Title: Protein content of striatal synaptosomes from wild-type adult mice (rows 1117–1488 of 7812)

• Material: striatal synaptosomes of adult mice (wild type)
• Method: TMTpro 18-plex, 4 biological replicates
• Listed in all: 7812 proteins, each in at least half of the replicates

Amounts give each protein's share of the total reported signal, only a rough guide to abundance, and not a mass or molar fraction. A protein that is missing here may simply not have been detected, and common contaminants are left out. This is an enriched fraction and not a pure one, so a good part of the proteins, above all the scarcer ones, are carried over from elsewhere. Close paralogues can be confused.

• Ndufb3 | 120 ppm
• Abcb7 | 120 ppm
• H3c1 | 120 ppm
• Mapre2 | 120 ppm
• Unc13a | 120 ppm
• Slc25a23 | 120 ppm
• Rgs20 | 120 ppm
• Phyhipl | 120 ppm
• Nebl | 120 ppm
• Gm15013 | 120 ppm
• Idh1 | 120 ppm
• Pdk1 | 120 ppm
• Kif5b | 120 ppm
• Map7d1 | 120 ppm
• Cryab | 120 ppm
• Agk | 120 ppm
• Mpp2 | 120 ppm
• Myo18a | 120 ppm
• Akr1b1 | 120 ppm
• Apoe | 120 ppm
• Get3 | 120 ppm
• Ptprd | 120 ppm
• Ptpn5 | 120 ppm
• Lcp1 | 120 ppm
• Ahcy | 120 ppm
• Tsn | 120 ppm
• Actr1b | 120 ppm
• Pcbp4 | 120 ppm
• Scn4a | 110 ppm
• Etfa | 110 ppm
• Btbd17 | 110 ppm
• Nrcam | 110 ppm
• Caskin1 | 110 ppm
• Rps13 | 110 ppm
• Enpp6 | 110 ppm
• Clcn4 | 110 ppm
• Erlin1 | 110 ppm
• Dlg3 | 110 ppm
• Nrxn1 | 110 ppm
• Mtfp1 | 110 ppm
• Tln1 | 110 ppm
• Rpl18 | 110 ppm
• Ufc1 | 110 ppm
• Ptprs | 110 ppm
• Asap1 | 110 ppm
• Ppp2r2b | 110 ppm
• Nbea | 110 ppm
• Cntnap2 | 110 ppm
• Psma5 | 110 ppm
• Pcca | 110 ppm
• Sec23a | 110 ppm
• Atp6ap1 | 110 ppm
• Plxna1 | 110 ppm
• Cacng8 | 110 ppm
• Wdr37 | 110 ppm
• Pea15 | 110 ppm
• Psma7 | 110 ppm
• Rps15a | 110 ppm
• Agfg1 | 110 ppm
• Abhd10 | 110 ppm
• Nit2 | 110 ppm
• Rps9 | 110 ppm
• Pak1 | 110 ppm
• Cit | 110 ppm
• Pld3 | 110 ppm
• Lnpk | 110 ppm
• Tmem11 | 110 ppm
• Prkar1a | 110 ppm
• Atp6v1d | 110 ppm
• Dennd5b | 110 ppm
• Sypl1 | 110 ppm
• Actr3b | 110 ppm
• Arpc2 | 110 ppm
• Gsn | 110 ppm
• Osbpl8 | 110 ppm
• Mgst3 | 110 ppm
• Iars2 | 110 ppm
• Ugp2 | 110 ppm
• Aldh1l1 | 110 ppm
• Tomm40 | 110 ppm
• Ccny | 110 ppm
• Mobp | 110 ppm
• Cryz | 110 ppm
• Kif16b | 110 ppm
• Sar1a | 110 ppm
• Cadm4 | 110 ppm
• Kif1a | 110 ppm
• Hgs | 110 ppm
• Map3k6 | 110 ppm
• Cdh2 | 100 ppm
• Cacnb3 | 100 ppm
• Vps29 | 100 ppm
• Cops2 | 100 ppm
• Pabpc1 | 100 ppm
• Psmd12 | 100 ppm
• Cacnb2 | 100 ppm
• Afg3l1 | 100 ppm
• Mtdh | 100 ppm
• Snx1 | 100 ppm
• Cacnb4 | 100 ppm
• Slc30a3 | 100 ppm
• Ndufv3 | 100 ppm
• Bcat1 | 100 ppm
• Lingo1 | 100 ppm
• Ddc | 100 ppm
• Tmem33 | 100 ppm
• Npm1 | 100 ppm
• Aldh7a1 | 100 ppm
• Kgd4 | 100 ppm
• Rps6 | 100 ppm
• Pak3 | 100 ppm
• Nckap1l | 100 ppm
• Gga1 | 100 ppm
• Kif5a | 100 ppm
• Nars1 | 100 ppm
• Syt7 | 100 ppm
• Hint1 | 100 ppm
• Tomm20 | 100 ppm
• Cyria | 100 ppm
• Slc25a51 | 100 ppm
• Wasf3 | 100 ppm
• Cpe | 100 ppm
• Rpsa | 100 ppm
• H6pd | 100 ppm
• Txndc5 | 100 ppm
• Fyn | 99 ppm
• Fkbp3 | 99 ppm
• Exoc3 | 99 ppm
• Tubgcp4 | 99 ppm
• Acot2 | 99 ppm
• Ppp5c | 99 ppm
• Llgl1 | 99 ppm
• Phgdh | 99 ppm
• Glrx5 | 98 ppm
• Bag5 | 98 ppm
• Acad9 | 98 ppm
• Kctd16 | 98 ppm
• Ak3 | 98 ppm
• Fundc2 | 98 ppm
• Tpp2 | 98 ppm
• Naxd | 98 ppm
• Elob | 98 ppm
• Ncan | 98 ppm
• Mpp1 | 97 ppm
• Mthfd1l | 97 ppm
• Gabra2 | 97 ppm
• Dst | 97 ppm
• Gga3 | 97 ppm
• Tpp1 | 97 ppm
• Tom1 | 97 ppm
• Hsd17b11 | 97 ppm
• Yars | 97 ppm
• Slc38a10 | 97 ppm
• Clvs1 | 97 ppm
• Zc2hc1a | 97 ppm
• Tfg | 97 ppm
• Ap1m1 | 97 ppm
• Mtx1 | 97 ppm
• Ddb1 | 97 ppm
• Mark2 | 96 ppm
• Arhgef7 | 96 ppm
• Tollip | 96 ppm
• Stmn4 | 96 ppm
• Hyou1 | 95 ppm
• Ap3m2 | 95 ppm
• Pdzd11 | 95 ppm
• Serpinb1a | 95 ppm
• Myo5b | 95 ppm
• Abcb8 | 95 ppm
• Copb1 | 95 ppm
• Wfs1 | 95 ppm
• Dmxl1 | 95 ppm
• Plxna2 | 95 ppm
• Vps50 | 95 ppm
• Ppfia3 | 94 ppm
• Tspan2 | 94 ppm
• Grm5 | 94 ppm
• Cds2 | 94 ppm
• Phactr1 | 94 ppm
• Rack1 | 94 ppm
• Hnrnpa2b1 | 94 ppm
• Icam5 | 94 ppm
• Yes1 | 94 ppm
• Purg | 94 ppm
• Dclk2 | 94 ppm
• Acot1 | 94 ppm
• Ptges3 | 94 ppm
• Elmo2 | 94 ppm
• Ppp2r2c | 93 ppm
• Ccdc127 | 93 ppm
• S1pr1 | 93 ppm
• Gna12 | 93 ppm
• Tnik | 93 ppm
• Sar1b | 93 ppm
• Rad23b | 93 ppm
• Osbpl1a | 93 ppm
• Adsl | 93 ppm
• Srr | 92 ppm
• Cep128 | 92 ppm
• Capn2 | 92 ppm
• Mob4 | 92 ppm
• Rpl24 | 92 ppm
• Usp9x | 92 ppm
• Ssr1 | 92 ppm
• Slc30a10 | 92 ppm
• Cstb | 91 ppm
• Fkbp8 | 91 ppm
• Faim2 | 91 ppm
• Ift172 | 91 ppm
• Psmc3 | 91 ppm
• Paics | 91 ppm
• Hspa12a | 91 ppm
• Rpl14 | 91 ppm
• Nptx1 | 91 ppm
• Mtx2 | 91 ppm
• Chd6 | 91 ppm
• Fabp5 | 90 ppm
• Slc39a10 | 90 ppm
• Ddx5 | 90 ppm
• Gmfb | 90 ppm
• Tm9sf2 | 90 ppm
• Gpx4 | 90 ppm
• Map4k4 | 90 ppm
• Rps3a | 90 ppm
• Psma2 | 90 ppm
• Pccb | 90 ppm
• Mtch1 | 89 ppm
• Txn | 89 ppm
• Kpna6 | 89 ppm
• Ddost | 89 ppm
• Dclk1 | 89 ppm
• Hsdl1 | 89 ppm
• Rapgef4 | 89 ppm
• Mink1 | 89 ppm
• Dnajc11 | 88 ppm
• Pkp4 | 88 ppm
• Ganab | 88 ppm
• Usp25 | 88 ppm
• Smap1 | 88 ppm
• Dgki | 88 ppm
• Epn1 | 88 ppm
• Rpl9 | 88 ppm
• Ppfia2 | 87 ppm
• Gabrb3 | 87 ppm
• Srm | 87 ppm
• Gprin1 | 87 ppm
• Ncl | 87 ppm
• Myadm | 87 ppm
• Psma3 | 87 ppm
• Arhgef2 | 87 ppm
• Hmgcl | 87 ppm
• Plekhg1 | 87 ppm
• Fbxl16 | 86 ppm
• Psmc5 | 86 ppm
• Brsk1 | 86 ppm
• Kpna1 | 86 ppm
• Hspa12b | 86 ppm
• Ppfia1 | 86 ppm
• Mtnd4 | 86 ppm
• Ppfia4 | 85 ppm
• Myo5c | 85 ppm
• Gak | 85 ppm
• Nampt | 85 ppm
• Hapln2 | 85 ppm
• Tmx4 | 85 ppm
• Syt12 | 85 ppm
• Wbp2 | 85 ppm
• Arfgef2 | 84 ppm
• Adss2 | 84 ppm
• Fahd2a | 84 ppm
• Rpl3 | 84 ppm
• Grm1 | 84 ppm
• Osbp | 84 ppm
• Gls2 | 84 ppm
• Lta4h | 84 ppm
• Psd3 | 84 ppm
• Ktn1 | 84 ppm
• Rpl7 | 84 ppm
• Tst | 84 ppm
• Dync1i1 | 84 ppm
• Tpd52 | 84 ppm
• Selenbp1 | 83 ppm
• Tmed10 | 83 ppm
• Atad1 | 83 ppm
• Psmc6 | 83 ppm
• Mtcl3 | 83 ppm
• Tmem30a | 83 ppm
• Kcnab1 | 83 ppm
• Nt5dc3 | 82 ppm
• Idh3g | 82 ppm
• Hibch | 82 ppm
• Slc44a2 | 82 ppm
• Adgrl3 | 82 ppm
• Rab3gap2 | 82 ppm
• Adcyap1r1 | 82 ppm
• Arfip2 | 82 ppm
• Drg2 | 82 ppm
• Rpl26 | 82 ppm
• Plxnb1 | 82 ppm
• Acadm | 82 ppm
• Syne1 | 82 ppm
• Ephx1 | 81 ppm
• Akt3 | 81 ppm
• Cpm | 81 ppm
• Pdxp | 81 ppm
• Opa3 | 81 ppm
• Exog | 81 ppm
• Pak2 | 81 ppm
• Ddx6 | 81 ppm
• Ctsb | 81 ppm
• Scn8a | 81 ppm
• Arfgef1 | 81 ppm
• Mmut | 80 ppm
• Cacybp | 80 ppm
• Clcn5 | 80 ppm
• Brk1 | 80 ppm
• Lpcat4 | 80 ppm
• Cul3 | 80 ppm
• Vta1 | 80 ppm
• Ablim2 | 80 ppm
• Dab2ip | 80 ppm
• Eif4b | 79 ppm
• Ppp1r12b | 79 ppm
• Abhd6 | 79 ppm
• Pdia4 | 79 ppm
• Snap47 | 79 ppm
• Auh | 79 ppm
• Hibadh | 79 ppm
• Ddt | 79 ppm
• Dync1li2 | 79 ppm
• Smpd3 | 79 ppm
• Stk39 | 79 ppm
• Coq9 | 78 ppm
• Nup188 | 78 ppm
• Rpl5 | 78 ppm
• Gabbr2 | 78 ppm
• Coro1b | 78 ppm
• Mtco1 | 78 ppm
• Dynll1 | 78 ppm
• Sugt1 | 78 ppm
• Tomm22 | 78 ppm
• Ap1g1 | 78 ppm
• Cnrip1 | 78 ppm
• Atl3 | 78 ppm
• Hip1r | 77 ppm
• Rftn2 | 77 ppm
• Rpl23 | 77 ppm
• Rida | 77 ppm
• Ppt1 | 77 ppm
• Vps26b | 77 ppm
• Ipo5 | 77 ppm
• Scai | 77 ppm
• Rgs7bp | 77 ppm
• Sbf1 | 77 ppm
• Hint2 | 76 ppm
• Gars1 | 76 ppm
• Lrrc57 | 76 ppm
• Slc17a8 | 76 ppm
• Dars1 | 76 ppm
• Impa1 | 76 ppm
• Uqcrh | 76 ppm
• Tpd52l2 | 75 ppm
• Stxbp5l | 75 ppm
• Psmd3 | 75 ppm
• Extl2 | 75 ppm
• Kcnj10 | 75 ppm
• App | 75 ppm
• Taf15 | 75 ppm
• Cdc37 | 75 ppm
• Hck | 75 ppm
• Sdhc | 74 ppm
• Myl6 | 74 ppm